# GLYMA_07G221300 (Glycine cleavage system H protein) in Glycine max

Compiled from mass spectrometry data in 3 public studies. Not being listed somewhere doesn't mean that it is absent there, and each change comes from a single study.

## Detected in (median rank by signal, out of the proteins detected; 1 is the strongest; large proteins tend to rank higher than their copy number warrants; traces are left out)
* root  rank 1000 of 5500 (1 study)
* radicle  rank 960 of 3100 (1 study)
* leaf  rank 2200 of 7200 (1 study)